Mark1 (Serine/threonine-protein kinase MARK1) in Rattus norvegicus [O08678]

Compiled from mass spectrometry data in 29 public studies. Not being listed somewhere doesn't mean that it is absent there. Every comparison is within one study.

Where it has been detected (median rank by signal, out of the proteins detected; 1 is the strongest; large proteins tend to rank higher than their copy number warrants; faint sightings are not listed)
  cerebellar white matter	#1200 of 4900 (1 study)
  lateral septum	#1100 of 3800 (1 study)
  cerebellum molecular layer	#1400 of 5100 (1 study)
  medial amygdala	#1400 of 4500 (1 study)
  brain	#1300 of 3300 (5 studies, 640 to 1800)
  frontal cortex	#1800 of 5800 (2 studies, 1300 to 2200)
  spinal cord	#2100 of 6700 (2 studies, 1500 to 2600)
  nucleus accumbens	#2100 of 5900 (2 studies, 620 to 3500)
  medial prefrontal cortex	#1800 of 4500 (1 study)
  cortical neurons	#1900 of 4700 (1 study)
  hippocampus	#2000 of 4800 (7 studies, 1800 to 3000)
  neocortex	#1900 of 3300 (1 study)
  trigeminal ganglion	#2300 of 4800 (1 study)
  cerebral cortex	#2700 of 3900 (1 study)
  INS-1 cells	#3400 of 5000 (1 study)
  cultured neuronal cells	#3900 of 6300 (1 study)

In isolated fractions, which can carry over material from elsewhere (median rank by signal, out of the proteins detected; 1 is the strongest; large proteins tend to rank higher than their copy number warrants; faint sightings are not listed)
  cultured neurons, membranes	#490 of 2300 (1 study)

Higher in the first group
  3 h after oleic acid vs before treatment [lung tissue of rats]: 5.7x (n=3)
  6 h after oleic acid vs before treatment [lung tissue of rats]: 2.7x (n=3)
  24 h after oleic acid vs before treatment [lung tissue of rats]: 1.6x (n=3)

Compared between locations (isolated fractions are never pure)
  synaptic vesicle fraction vs synaptosome fraction [Rattus norvegicus brain]: 1.7x higher (n=3)
  liver vs brain [Rattus norvegicus]: 5.1x lower (n=8, technical repeats)

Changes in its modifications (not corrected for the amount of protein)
  S382 phosphorylation (O08678): cyclosporine A (3 weeks) vs saline vehicle [kidney of Wistar rats]: 1.6x lower (n=4)